**PG 36:4**

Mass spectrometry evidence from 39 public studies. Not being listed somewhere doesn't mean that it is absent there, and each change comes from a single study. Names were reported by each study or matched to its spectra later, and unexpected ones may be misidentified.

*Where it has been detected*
* liver (Mus musculus); 5 studies
* retina (Mus musculus); 3 studies
* sciatic nerve (Mus musculus); 3 studies
* Huh-7 Lok cells (Homo sapiens); 2 studies
* kidney (Mus musculus); 2 studies
* skeletal muscle (Mus musculus); 2 studies
* heart (Mus musculus); 2 studies
* cultured cells (Trypanosoma brucei brucei); 2 studies
* eggs (Aedes albopictus); 1 study
* leaf (Arabidopsis thaliana); 1 study
* root (Arabidopsis thaliana); 1 study
* head (Drosophila melanogaster); 1 study
* blood plasma (Homo sapiens); 1 study
* Huh7 cells (Homo sapiens); 1 study
* GSC 8-11 cells (Homo sapiens); 1 study
* skeletal muscle (Homo sapiens); 1 study
* muscle (Homo sapiens); 1 study
* BT-549 cells (Homo sapiens); 1 study
* prostate (Homo sapiens); 1 study
* hepatocytes (Homo sapiens); 1 study
* Hep3B cells (Homo sapiens); 1 study
* testis (Mus musculus); 1 study
* blood plasma (Mus musculus); 1 study
* dorsal root ganglion (Mus musculus); 1 study
* epididymal adipose tissue (Mus musculus); 1 study
* cerebral cortex (Mus musculus); 1 study
* cortical neurons (Mus musculus); 1 study
* CH12 cells (Mus musculus); 1 study
* Neuro2A cells (Mus musculus); 1 study
* distal colon (Rattus norvegicus); 1 study
* colon (Rattus norvegicus); 1 study
* intestinal neoplasm (Rattus norvegicus); 1 study
* hippocampus (Rattus norvegicus); 1 study
* heart (Rattus norvegicus); 1 study
* kidney (Rattus norvegicus); 1 study
* lung (Rattus norvegicus); 1 study

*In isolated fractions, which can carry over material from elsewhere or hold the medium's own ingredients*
* corpus luteum, lipid droplets (Bos taurus); 1 study
* RAW264.7 cells, dense microsomes (Mus musculus); 1 study
* RAW264.7 cells, plasma membrane (Mus musculus); 1 study
* gastrocnemius muscle, mitochondria (Rattus norvegicus); 1 study

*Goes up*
* eleostearic acid (25 µM, 8 h) vs vehicle, both with non-targeting siRNA, in human BT-549 breast cancer cells: 3.3-fold (n=3)
* eleostearic acid (25 µM, 8 h) vs vehicle, both with ACSL1 siRNA, in human BT-549 breast cancer cells: 2.8-fold (n=3)

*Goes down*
* fish oil vs no fish oil, with tumor, in distal colon of rats: 2.3-fold (n=3)
* high-fat diet vs control diet after lactation, control diet from mother and during lactation, in liver of adult male C57BL/6JRcc mice: 2-fold (n=3)